**Glucose-6-phosphate 1-dehydrogenase (APZ42_022909), Daphnia magna**

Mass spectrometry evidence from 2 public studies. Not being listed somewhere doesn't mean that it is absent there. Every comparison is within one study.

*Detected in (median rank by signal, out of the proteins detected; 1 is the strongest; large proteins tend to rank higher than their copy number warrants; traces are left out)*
gut | rank 900 of 5000 (1 study)
whole body | rank 1000 of 4400 (1 study)
whole organism | rank 1300 of 2300 (1 study)